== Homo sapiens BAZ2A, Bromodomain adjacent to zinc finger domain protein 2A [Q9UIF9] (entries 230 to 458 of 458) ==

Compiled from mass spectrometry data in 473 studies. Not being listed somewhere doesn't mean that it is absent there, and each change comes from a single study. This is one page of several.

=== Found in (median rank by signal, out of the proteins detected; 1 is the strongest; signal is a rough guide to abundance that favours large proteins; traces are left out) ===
- HEK293 Flp-In cells | rank 4500 of 8400 (1 study)
- NCI-H2030 cells | rank 3900 of 6200 (1 study)
- SET-2 cells | rank 3800 of 5900 (1 study)
- HepG2 cells | rank 4300 of 7700 (13 studies, middle half 3600 to 4500)
- iPSC-derived macrophages | rank 4700 of 9100 (1 study)
- lentoid bodies | rank 4600 of 8700 (1 study)
- bone marrow mesenchymal stem cells | rank 4100 of 7100 (1 study)
- HMC3 cells | rank 4400 of 8100 (2 studies, 3900 to 4900)
- IMR-90 cells | rank 4200 of 7500 (1 study)
- A549 cells (Homo sapiens with Simian adenovirus Y25 with Severe acute respiratory syndrome coronavirus 2) | rank 3900 of 6400 (1 study)
- MOLT-4 cells | rank 3500 of 5000 (1 study)
- WM239A cells | rank 4200 of 7200 (1 study)
- peripheral blood AML blasts | rank 3700 of 5500 (1 study)
- Hep3B2.1-7 cells | rank 4100 of 6600 (1 study)
- prostate cancer organoids | rank 4200 of 7100 (1 study)
- endothelial colony forming cells | rank 4600 of 8300 (1 study)
- skin fibroblasts | rank 4100 of 6500 (2 studies, 2200 to 6000)
- iPSC-derived dopaminergic neurons | rank 4800 of 8800 (1 study)
- mesenchymal stem cells | rank 4300 of 6900 (2 studies, 3900 to 4700)
- umbilical vein endothelial cells | rank 4100 of 6300 (2 studies, 4000 to 4300)
- KM12SM cells | rank 4300 of 6700 (1 study)
- PL-21 cells | rank 4000 of 5700 (1 study)
- metastatic pancreatic ductal adenocarcinoma tumor | rank 4400 of 7000 (1 study)
- EBC-1 cells | rank 4400 of 7100 (1 study)
- DAOY cells | rank 4400 of 7000 (1 study)
- colon organoids | rank 4600 of 7500 (1 study)
- lymphoma cell lines | rank 5100 of 9100 (1 study)
- breast | rank 4100 of 5900 (1 study)
- UT-7 cells | rank 4100 of 5900 (1 study)
- osteoblasts | rank 4500 of 7100 (1 study)
- MV4-11 cells | rank 4500 of 6700 (3 studies, 3400 to 4700)
- lung | rank 5400 of 9800 (2 studies, 3800 to 7000)
- tumor | rank 4300 of 6200 (1 study)
- cholangiocytes | rank 4800 of 7500 (1 study)
- KM12C cells | rank 4600 of 6800 (1 study)
- patient-derived tumoroids | rank 4600 of 6600 (1 study)
- pancreatic neuroendocrine neoplasm | rank 4700 of 7000 (1 study)
- LNCaP cells | rank 4900 of 7600 (2 studies, 4400 to 5500)
- A-498 cells | rank 4900 of 7400 (1 study)
- iPSC-derived retinal pigment epithelium | rank 5200 of 7600 (1 study)
- PC-3 cells | rank 5200 of 7600 (3 studies, 4500 to 5800)
- leukemic stem/progenitor cells | rank 5400 of 7800 (1 study)
- mobilized peripheral blood CD34+ cells | rank 5600 of 8300 (1 study)
- colorectal tumor | rank 6900 of 10000 (1 study)

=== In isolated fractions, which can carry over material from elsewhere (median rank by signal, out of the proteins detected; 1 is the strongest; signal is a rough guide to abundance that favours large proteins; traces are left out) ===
- Huh7 cells, nucleus | rank 190 of 4200 (1 study)
- HEK293 cells, chromatin | rank 390 of 4500 (1 study)
- RPE1 cells, chromatin | rank 460 of 4600 (1 study)
- U2OS cells, chromatin | rank 520 of 3600 (2 studies, 370 to 670)
- H1299 cells, nuclear inclusions | rank 510 of 3300 (1 study)
- HCT116 cells, nucleus | rank 510 of 2700 (1 study)
- KBM-7 cells, chromatin | rank 820 of 3200 (1 study)
- HEK293 cells, Sarkosyl-soluble fraction | rank 990 of 3300 (1 study)
- naive pluripotent stem cells, chromatin | rank 1500 of 5600 (1 study)
- HEK293F cells, nucleus | rank 1500 of 5100 (1 study)

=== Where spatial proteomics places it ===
- nucleus | NCI-H1568 cells, NCI-H1975 cells, NCI-H2009 cells, NCI-H727 cells, HEK293 cells
- nucleus, including nucleolus | HCC827 cells, MCF7 cells, NCI-H322 cells, U251 cells

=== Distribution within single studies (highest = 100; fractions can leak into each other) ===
- HCC1569 cells 100, SK-BR-3 cells 84, BT-549 cells 63, HCC1937 cells 61, down to HCC1954 cells 52
- induced pluripotent stem cells 100, embryoid bodies 100, foreskin fibroblasts 44
- embryonic stem cells 100, embryoid bodies 86, foreskin fibroblasts 50
- HEL92.1.7 cells 100, THP-1 cells 68, OCI-AML3 cells 46, NB4 cells 44, down to KG-1a cells 13
- SU.86.86 cells 100, KYSE-270 cells 78, TT cells 65, COR-L24 cells 38
- induced pluripotent stem cells 100, iPSC-derived endothelial cells 14, HUVEC 10
- CAL-33 cells 100, HEK293T cells 75, SK-N-AS cells 48, Jurkat cells 37
- HCT116 cells 100, HEK293T cells 89, U2OS cells 74, RPE1 cells 46
- K562 cells 100, A431 cells 94, SK-MEL-2 cells 87, SK-MEL-147 cells 73, down to BLM cells 44
- Panc 10.05 cells 100, AsPC-1 cells 94, PANC-1 cells 51, MIA PaCa-2 cells 47, down to SW1990 cells 38
- fractions of neural stem cells: nucleus 100, cytosol 6, whole 6
- fractions of HEK293T cells: REEP5-positive ER membrane vesicles 100, microsomes 98, whole 52

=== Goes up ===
- dBET6-resistant vs parental, in human A1847 ovarian cancer cells: 1.7× (n=4)
- thalidomide-degrader-resistant vs parental, in human A1847 ovarian cancer cells: 1.7× (n=4)
- HIV-1 and SARS-CoV-2 co-infection vs mock, in primary human brain astrocytes cultured from healthy cortical tissue: 1.3× (n=3)
- EBV infection (2 days) vs uninfected, in primary B cells isolated from human peripheral blood and cultured: 1.3× (n=3)
- EBV infection (4 days) vs uninfected, in primary B cells isolated from human peripheral blood and cultured: 1.4× (n=3)
- interferon gamma vs untreated, in cultured human brain endothelial cells: 1.8× (n=3)
- toxic epidermal necrolysis vs healthy skin, in pan-cytokeratin-positive keratinocytes laser-microdissected from FFPE skin biopsies of people: quantified only in TEN (n=5)
- neoplastic parenchyma vs histologically healthy acinar parenchyma, in microdissected parenchymal regions of pancreas from pancreatic ductal adenocarcinoma patients: 2.2× (n=9)
- chronic heat stress 39 °C for 1 day vs 37 °C, wild type, in human HEK293T cells: 1.7× (n=3)
- cPDS vs untreated, in human HEK293T cells: 1.6× (n=5)
- MG132 (from 2 h after infection) vs no MG132, in vaccinia virus infection at 12 h, in human HFFF-TERT fibroblasts: 1.6× (n=3)
- 25 µM mitragynine (24 h) vs DMSO vehicle, in human HT-29 colorectal adenocarcinoma cells: 1.5× (n=5)
- 50 µM mitragynine (24 h) vs DMSO vehicle, in human HT-29 colorectal adenocarcinoma cells: 1.8× (n=5)
- interferon gamma vs untreated, in cultured human umbilical vein endothelial cells: 1.7× (n=3)
- iPSC 201B7 vs parental dermal fibroblasts, in human induced pluripotent stem cells 201B7 vs human dermal fibroblasts HDF1388 in culture: quantified only in iPSC (n=3)
- day 3 of neuronal differentiation vs undifferentiated iPSCs, in human KOLF2.1J iPSCs differentiated into neurons in culture: 1.6× (n=5)
- day 5 vs day 0 of doxycycline-induced NGN3 differentiation, in human NGN3-inducible iPSC-derived neurons (NGN3m line) differentiated in culture: 2× (n=3)
- day 7 of differentiation vs day 0 iPSCs, in human Ff-I01 iPSCs differentiated into hepatocyte-like cells in 2D culture: 1.8× (n=3)
- day 9 of differentiation vs day 0 iPSCs, in human Ff-I01 iPSCs differentiated into hepatocyte-like cells in 2D culture: 1.6× (n=3)
- day 11 of differentiation vs day 0 iPSCs, in human Ff-I01 iPSCs differentiated into hepatocyte-like cells in 2D culture: 1.7× (n=3)
- day 13 of differentiation vs day 0 iPSCs, in human Ff-I01 iPSCs differentiated into hepatocyte-like cells in 2D culture: 1.5× (n=3)
- classical Hodgkin lymphoma cells vs germinal centre B cells, in laser-microdissected cells from FFPE lymph node tissue of a patient with composite lymphoma: 4.2× (n=4, technical repeats)
- CPYPP (10 µM, 24 h) vs untreated, in human MDA-MB-435 cells: 1.7× (n=2)
- 10 µM TBBPS vs DMSO (8 days), in in vitro differentiated human SGBS adipocytes: 1.9× (n=4)
- 10 µM TCBPS vs DMSO (8 days), in in vitro differentiated human SGBS adipocytes: 2.1× (n=4)
- retinoic acid in 10% FBS for 6 days vs undifferentiated, in human SH-SY5Y neuroblastoma cells: 3.7× (n=3)
- Semliki Forest virus infection vs mock, in human THP-1 cells: 1.9× (n=4)
- 40 nM bis-HTE-dd-cGAMP for 18 h vs untreated, in human THP-1 monocytic cells: 2.3× (n=4)
- heat-inactivated MVA (12 h) vs mock-infected (12 h), in PMA-differentiated human THP-1 macrophages: 1.4× (n=2)

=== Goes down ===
- gemcitabine (20 nM, 24 h) vs untreated, in human A375 melanoma cells: 1.6× (n=3)
- tubercidin vs DMSO, SARS-CoV infected, in human A549-ACE2 cells: quantified only in SARS-CoV DMSO (n=4)
- prototypic OROV BeAn infection vs mock, in brain organoids derived from human induced pluripotent stem cells: 1.5× (n=3)
- SARS-CoV infection vs mock, both vehicle-treated, in primary normal human bronchial epithelial cells (NHBE) grown in culture: 1.6× (n=6)
- SARS-CoV-2 infection (24 h) vs mock, in human Calu-3 cells: 1.4× (n=3)
- tazemetostat vs DMSO, wild-type HIV-1 infection, in human CD4+ T cells infected in vitro with wild-type HIV-1: 1.7× (n=6)
- cortical organoids (IDMA medium) vs undifferentiated iPSCs, in 10-week cortical organoids differentiated from human induced pluripotent stem cells vs human induced pluripotent stem cells (UCLiOO017-A-1 line): quantified only in iPSC (n=3)
- menadione vs untreated, in human DU145 prostate cancer cells: 1.7× (n=4)
- indisulam (24 h) vs DMSO, in human HCT116 cells: 1.7× (n=6)
- MRPS31 knockout vs wild type, in human HEK293 cells: 1.6× (n=4)
- SDHA knockout vs control, in human HEK293 cells: 1.7× (n=3)
- hypoxia (1% O2, 1 week) vs normoxia (21% O2), in human HEK293 wild-type cells: 1.6× (n=3)
- doxycycline-induced SPG7 E409Q vs uninduced (DMSO), in human HEK cells with inducible His-tagged SPG7: 1.5× (n=5)
- miR-34a vs negative control siRNA, in human HEK293T cells: 1.5× (n=5)
- abasic-modified miR-34a vs negative control siRNA, in human HEK293T cells: 1.5× (n=5)
- LYSET knockout vs wild type, in lysosomes purified from human HEK293T cells: 1.7× (n=3)
- HNF4A DNA-binding domain deletion vs wild type, at day 9, in hepatic progenitor cells (day 9 of differentiation) derived from human embryonic stem cells: 1.7× (n=4)
- MVA infection with cytosine arabinoside (18 h) vs mock-infected, in human HFFF-TERT telomerase-immortalised foreskin fibroblasts: 1.5× (n=2)
- miR-940 overexpression vs control pre-miR transfection, in human HT-1080 fibrosarcoma cells: 1.6× (n=4)
- day 4 vs day 0 of neuronal differentiation, in H9 human embryonic stem cells differentiating into induced neurons by NGN2 induction: 1.8× (n=2)
- day 6 vs day 0 of neuronal differentiation, in H9 human embryonic stem cells differentiating into induced neurons by NGN2 induction: 2.3× (n=2)
- day 8 vs day 0 of neuronal differentiation, in H9 human embryonic stem cells differentiating into induced neurons by NGN2 induction: 1.8× (n=2)
- day 10 vs day 0 of neuronal differentiation, in H9 human embryonic stem cells differentiating into induced neurons by NGN2 induction: 2× (n=2)
- day 12 vs day 0 of neuronal differentiation, in H9 human embryonic stem cells differentiating into induced neurons by NGN2 induction: 2.1× (n=2)
- day 7 of neuronal induction vs undifferentiated iPSCs, in human iPSC-derived cells carrying doxycycline-inducible NGN2, cultured feeder-free: 1.5× (n=3)
- day 14 of neuronal induction vs undifferentiated iPSCs, in human iPSC-derived cells carrying doxycycline-inducible NGN2, cultured feeder-free: 1.7× (n=3)
- day 60 vs day 5 of maturation, cTnC D65A mutant, in human iPSC-derived cardiomyocytes: 33× (n=3)
- iPSC-derived endothelial cells (day 21) vs undifferentiated iPSCs, in human iPSC-derived endothelial cells vs human induced pluripotent stem cells: 6.5× (n=3)
- day 10 of neuronal differentiation vs undifferentiated iPSCs, in human KOLF2.1J iPSCs differentiated into neurons in culture: 1.7× (n=5)
- day 14 of neuronal differentiation vs undifferentiated iPSCs, in human KOLF2.1J iPSCs differentiated into neurons in culture: 2.1× (n=5)
- day 21 of neuronal differentiation vs undifferentiated iPSCs, in human KOLF2.1J iPSCs differentiated into neurons in culture: 2.2× (n=5)
- day 28 of neuronal differentiation vs undifferentiated iPSCs, in human KOLF2.1J iPSCs differentiated into neurons in culture: 3.4× (n=5)
- apical-out suspension culture vs Matrigel culture, both in differentiation medium for 6 days, in human jejunal enteroids derived from adult stem cells: 3.7× (n=4)
- RNF19B activation vs non-targeting control, both after CTL019 CAR-T cells, in human JeKo-1 mantle cell lymphoma cells with CRISPR activation: 2.1× (n=3)
- heat shock (0 h recovery) vs mock shock, in NP-40-soluble proteins of human K562 cells: 2× (n=3)
- heat shock (1 h recovery) vs mock shock, in NP-40-soluble proteins of human K562 cells: 1.7× (n=3)
- heat shock (2 h recovery) vs mock shock, in NP-40-soluble proteins of human K562 cells: 1.5× (n=3)
- LNCaP prostate cancer cells vs benign RWPE-1 cells, both in MEM, in human LNCaP prostate cancer cells vs human RWPE-1 benign prostate epithelial cells: quantified only in RWPE-1 MEM (n=3)
- compound T (48 h) vs DMSO, in human LNCaP cells: 1.7× (n=3)
- STARD7 shRNA knockdown vs control shRNA, in human MCF7 breast cancer cells: 1.7× (n=3)
- palbociclib (7 days) vs DMSO, in serum-containing medium, in human MDA-MB-231 breast cancer cells: 1.6× (n=2)
- palbociclib (7 days) vs DMSO, serum-free medium for the last 24 h, in human MDA-MB-231 breast cancer cells: 1.7× (n=3)
- day 120 vs day 40 in hSYN1::dTomato+ neurons, in hSYN1::dTomato-positive cells FACS-sorted from telencephalic organoids grown from human H9 dual reporter stem cells: 1.5× (n=3)
- EZH2 inhibitor vs DMSO, in human OCI-Ly18 diffuse large B cell lymphoma cells: 1.5× (n=4)
- compound T (48 h) vs DMSO, in human PC3 cells: 1.9× (n=3)
- STAU1 knockdown vs control, in human RD embryonal rhabdomyosarcoma cells: 1.6× (n=3)
- 10 µM TBBPA vs DMSO (8 days), in in vitro differentiated human SGBS adipocytes: 2.3× (n=4)
- etoposide-resistant WERI-ETOR vs parental WERI-RB1, in human WERI-RB1 retinoblastoma cells: 2.4× (n=5)

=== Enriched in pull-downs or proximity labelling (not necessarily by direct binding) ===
- TMEM98-BirA* pull-down vs BirA* alone, in streptavidin pull-downs of biotinylated proteins from human ARPE-19 cells stably expressing BirA* fusions: quantified only in TMEM98-BirA* (n=3)
- TurboID-PARP7 pull-down vs parental cells without TurboID, in streptavidin pull-downs of biotinylated proteins from human HAP1 cells: 6.4× (n=3)
- EHMT2-BirA*Flag pull-down vs BirA*Flag alone, in streptavidin pull-downs from human HEK293 cells: 3.8× (n=3)
- Flag-GNL3 pull-down vs Flag vector control pull-down, in anti-Flag pull-downs from human HEK293 cells stably expressing Flag vector or Flag-GNL3: quantified only in Flag-GNL3 (n=3)
- BmTyr with Cu labeling vs untransfected, in human HEK293T cells, nucleus proximity-labeling samples: quantified only in BmTyr Cu (n=3)
- N-terminal BirA-PAX3-FOXO1 proximity labelling vs BirA alone, in streptavidin pull-downs of biotinylated proteins from human HEK293T cells: quantified only in N-BirA PAX3-FOXO1 (n=4)
- C-terminal BirA-PAX3-FOXO1 proximity labelling vs BirA alone, in streptavidin pull-downs of biotinylated proteins from human HEK293T cells: quantified only in C-BirA PAX3-FOXO1 (n=4)
- TurboID-FOXD1 pull-down vs TurboID alone, in streptavidin pull-downs from human 293T cells expressing TurboID: quantified only in FOXD1 bait (n=3)
- TurboID-FOXG1 pull-down vs TurboID alone, in streptavidin pull-downs from human 293T cells expressing TurboID: 8× (n=3)
- TurboID-FOXL1 pull-down vs TurboID alone, in streptavidin pull-downs from human 293T cells expressing TurboID: 12× (n=3)
- TurboID-FOXN4 pull-down vs TurboID alone, in streptavidin pull-downs from human 293T cells expressing TurboID: quantified only in FOXN4 bait (n=3)
- TRMT112-BirA* pull-down vs BirA* alone, in BioID streptavidin pull-downs from human HEK293T cells: 3.2× (n=5)
- TRMT112-BirA* pull-down vs eGFP-BirA*, in BioID streptavidin pull-downs from human HEK293T cells: 3.4× (n=5)
- anti-DCAF1 pull-down vs IgG pull-down, VPR08 (150)-treated cells, in immunoprecipitates from human JJN3 myeloma cells: 3.9× (n=3)
- His6-Max pull-down vs His6-GFP control pull-down, in His6-tagged bait pull-downs on m-IMAC columns from human MCF-7 cell lysate: 3.1× (n=3, technical repeats)
- myc-BirA*-TLE1 proximity labelling vs myc-BirA* alone, in streptavidin pull-downs from human U2OS cells expressing myc-BirA* constructs: 24× (n=2)
- H3K9me3-targeted ProtA-Turbo vs IgG-targeted control, in streptavidin pull-downs after antibody-targeted ProtA-Turbo biotinylation in human U937 cells: 3.7× (n=3)
- SUMO2/3 pull-down vs IgG control pull-down, vehicle-treated, in RIME chromatin pull-downs from human VCaP cells: 15× (n=3)

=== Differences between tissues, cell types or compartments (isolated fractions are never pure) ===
- nucleus vs cytosol, resting cells, in Homo sapiens CD4+ T cells: 6.4× higher (n=3)
- nucleus vs cytoplasm in mock-infected cells, in Homo sapiens cultured cells: 91× higher (n=4)
- fibroblasts vs iPSCs, in Homo sapiens: 2.3× lower (n=3)
- foreskin fibroblasts vs H9 embryonic stem cells, in Homo sapiens: 1.6× lower (n=3)
- foreskin fibroblasts vs HS980 embryonic stem cells, in Homo sapiens: 2× lower (n=3)
- nuclear fraction vs cytoplasmic fraction, in Homo sapiens HEK293F cells: quantified only in nucleus input (n=4)
- microsomes vs cell lysate, in human HEK293T cells expressing cleavable epitope-tagged REEP5: 1.8× higher (n=3)
- HUVECs vs iPSCs, in Homo sapiens: 8.7× lower (n=3)
- nucleus vs whole cell input, in human neural stem cells: 14× higher (n=4)
- nucleus vs cytosol, in human neural stem cells: 14× higher (n=4)
- RKO cells vs iPSCs, in Homo sapiens: 1.3× higher (n=3)

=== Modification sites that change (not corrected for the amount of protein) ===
- K799 acetylation (Q9UIF9): HDAC3 knockout with catalytically inactive HDAC3 vs wild type, in human HAP1 cells: 1.6× higher (n=3)
- K799 acetylation (Q9UIF9): KANSL2 knockout vs wild type, in human JJN3 multiple myeloma cells: 1.4× higher (n=4)
- K926 acetylation (Q9UIF9): HDAC3 knockout with catalytically inactive HDAC3 vs wild type, in human HAP1 cells: 1.8× higher (n=3)
- S1051 phosphorylation (Q9UIF9): kinase-dead DYRK1A(K188R)-SFB vs wild-type DYRK1A-SFB overexpression, in human RPE-1 retinal pigment epithelial cells: 1.5× lower (n=4)
- S1184 phosphorylation (Q9UIF9): 30 min anti-IgM stimulation vs unstimulated, both with DMSO solvent, in human BL-2 Burkitt lymphoma cells: 2.3× lower (n=2)
- S1184 phosphorylation (Q9UIF9): 10% serum (10 min) vs untreated, in human cardiac myocytes (HCM) in culture: 18× lower (n=4)
- S1184 phosphorylation (Q9UIF9): Salmonella infection (30 min) vs uninfected, in human HCT116 cells: 2.6× lower (n=3)
- S1184 phosphorylation (Q9UIF9): vvDD-IL2 vaccinia virus infection vs mock, in human PANC-1 pancreatic carcinoma cells: 1.6× lower (n=4)
- S1184 phosphorylation (Q9UIF9): additional 10% serum (10 min) vs untreated, in human SU-DHL-4 cells: 1.6× lower (n=4)
- S1207 phosphorylation (Q9UIF9): HBSS starvation (1 h) vs fed DMEM, in human A549 cells: 1.6× lower (n=6)
- S135 phosphorylation (Q9UIF9): 10% serum (10 min) vs untreated, in human ML-1 cells: 1.5× higher (n=4)
- S1397 phosphorylation (Q9UIF9): hypoxia and glucose deprivation vs normoxia and glucose-replete, in human 5637 bladder cancer cells: 2.2× lower (n=3)
- S1397 phosphorylation (Q9UIF9): 30 min anti-IgM stimulation vs unstimulated, both with DMSO solvent, in human BL-2 Burkitt lymphoma cells: 1.4× higher (n=2)
- S1397 phosphorylation (Q9UIF9): 10% serum (10 min) vs untreated, in human cardiac myocytes (HCM) in culture: 1.6× higher (n=4)
- S1397 phosphorylation (Q9UIF9): 10% serum (10 min) vs untreated, in human DLD-1 cells: 1.7× higher (n=4)
- S1397 phosphorylation (Q9UIF9): Salmonella infection for 2 h vs 30 min, in human HCT116 cells: 1.5× lower (n=3)
- S1397 phosphorylation (Q9UIF9): 10% serum (10 min) vs untreated, in human ML-1 cells: 1.6× higher (n=4)
- S1397 phosphorylation (Q9UIF9): cisplatin for 24 h vs untreated, V5 control cells, in human OVCAR5 ovarian cancer cells: 1.7× lower (n=4)
- S1397 phosphorylation (Q9UIF9): cisplatin for 24 h vs untreated, V5-CT45 cells, in human OVCAR5 ovarian cancer cells: 1.9× lower (n=4)
- S1397 phosphorylation (Q9UIF9): SCF (8 min) vs untreated, in human skin-derived mast cells cultured from skin: 1.8× higher (n=3)
- S1397 phosphorylation (Q9UIF9): SCF (30 min) vs untreated, in human skin-derived mast cells cultured from skin: 1.8× higher (n=3)
- S1397 phosphorylation (Q9UIF9): SCF (8 min) vs untreated, in human skin-derived mast cells cultured from foreskin tissue: 1.8× higher (n=3)
- S1397 phosphorylation (Q9UIF9): SCF (30 min) vs untreated, in human skin-derived mast cells cultured from foreskin tissue: 1.8× higher (n=3)
- S1397 phosphorylation (Q9UIF9): LB-100 (4 µM, 12 h) vs untreated, in human SW-480 colorectal adenocarcinoma cells: 1.5× lower (n=4)
- S1503 phosphorylation (Q9UIF9): vvDD-IL2 vaccinia virus infection vs mock, in human PANC-1 pancreatic carcinoma cells: 2.7× higher (n=4)
- S1747 phosphorylation (Q9UIF9): 10% serum (10 min) vs untreated, in human ML-1 cells: 4× lower (n=4)
- S1770 phosphorylation (Q9UIF9): 30 min anti-IgM stimulation vs unstimulated, both with DMSO solvent, in human BL-2 Burkitt lymphoma cells: 1.7× lower (n=2)
- S1770 phosphorylation (Q9UIF9): MRTX1257 (24 h) vs DMSO, in human NCI-H358 lung cancer cells: 1.5× higher (n=4)
- S1770 phosphorylation (Q9UIF9): MRTX1257 (72 h) vs DMSO, in human NCI-H358 lung cancer cells: 1.5× lower (n=4)
- S1770 phosphorylation (Q9UIF9): DYRK1B-SFB overexpression (doxycycline, 36 h) vs DYRK1B control line, in human RPE1 epithelial cells: 2.4× higher (n=2)
- S1770 phosphorylation (Q9UIF9): DYRK1A(WT)-SFB overexpression vs parental, in human RPE-1 retinal pigment epithelial cells: 1.5× higher (n=4)
- S1770 phosphorylation (Q9UIF9): kinase-dead DYRK1A(K188R)-SFB vs wild-type DYRK1A-SFB overexpression, in human RPE-1 retinal pigment epithelial cells: 2.1× lower (n=4)
- S1770 phosphorylation (Q9UIF9): SCF (8 min) vs untreated, in human skin-derived mast cells cultured from skin: 2.3× lower (n=3)
- S1770 phosphorylation (Q9UIF9): SCF (8 min) vs untreated, in human skin-derived mast cells cultured from foreskin tissue: 2.3× lower (n=3)
- S1783 phosphorylation (Q9UIF9): hypoxia and glucose deprivation vs normoxia and glucose-replete, in human 5637 bladder cancer cells: quantified only in 5637 normoxia (n=3)
- S1783 phosphorylation (Q9UIF9): orthochromatic stage vs polychromatophilic stage, in FACS-sorted erythroid cells from in vitro differentiation of human CD34+ hematopoietic stem and progenitor cells: 2.5× lower (n=4)
- S1783 phosphorylation (Q9UIF9): MRTX1257 (24 h) vs DMSO, in human NCI-H358 lung cancer cells: 2.8× lower (n=4)
- S1783 phosphorylation (Q9UIF9): MRTX1257 (24 h) vs DMSO, in human MIA PaCa-2 pancreatic cancer cells: 2.2× lower (n=4)
- S1783 phosphorylation (Q9UIF9): vvDD-IL2 vaccinia virus infection vs mock, in human PANC-1 pancreatic carcinoma cells: 1.5× lower (n=4)
- S1783 phosphorylation (Q9UIF9): copanlisib (24 h) vs vehicle control (24 h), in human pancreatic ductal adenocarcinoma cells: 2.4× lower (n=3)
- S1783 phosphorylation (Q9UIF9): copanlisib plus subasumstat (24 h) vs vehicle control (24 h), in human pancreatic ductal adenocarcinoma cells: 1.9× lower (n=3)
- S1783 phosphorylation (Q9UIF9): okadaic acid vs untreated, in human retinal pigment epithelial cells: 2.1× lower (n=3)
- S1783 phosphorylation (Q9UIF9): DYRK1B-SFB overexpression (doxycycline, 36 h) vs DYRK1B control line, in human RPE1 epithelial cells: 2.8× lower (n=2)
- S1783 phosphorylation (Q9UIF9): DYRK1A(WT)-SFB overexpression vs parental, in human RPE-1 retinal pigment epithelial cells: 2.8× lower (n=4)
- S1783 phosphorylation (Q9UIF9): kinase-dead DYRK1A(K188R)-SFB vs wild-type DYRK1A-SFB overexpression, in human RPE-1 retinal pigment epithelial cells: 2.6× higher (n=4)
- S1783 phosphorylation (Q9UIF9): 8 days vs 0 min of differentiation, in human pluripotent stem cells differentiating into cerebral organoids: 1.4× lower (n=4)
- S1783 phosphorylation (Q9UIF9): LB-100 (4 µM, 12 h) vs untreated, in human SW-480 colorectal adenocarcinoma cells: 2.1× lower (n=4)
- S1783 phosphorylation (Q9UIF9): MRTX1257 (24 h) vs DMSO, in human SW837 colorectal cancer cells: 1.8× lower (n=4)
- S1783 phosphorylation (Q9UIF9): MRTX1257 (72 h) vs DMSO, in human SW837 colorectal cancer cells: 1.9× lower (n=4)
- S496 phosphorylation (Q9UIF9): cisplatin for 24 h vs untreated, V5 control cells, in human OVCAR5 ovarian cancer cells: 2.4× higher (n=4)
- S496 phosphorylation (Q9UIF9): cisplatin for 24 h vs untreated, V5-CT45 cells, in human OVCAR5 ovarian cancer cells: 3.3× higher (n=4)
- S496 phosphorylation (Q9UIF9): ETC-159 (56 h) vs vehicle, in orthotopic xenograft tumours of human HPAF-II pancreatic cancer cells in NSG mice: 1.6× higher (n=5)
- S509 phosphorylation (Q9UIF9): SARS-CoV-2 infection (24 h) vs mock, in human A549-ACE2 cells: 1.8× lower (n=3)
- S509 phosphorylation (Q9UIF9): DYRK1B-SFB overexpression (doxycycline, 36 h) vs DYRK1B control line, in human RPE1 epithelial cells: 1.8× lower (n=2)
- S509 phosphorylation (Q9UIF9): 10 µM ALGERNON (72 h) vs untreated, in human U251 glioblastoma cells: 2.3× lower (n=4)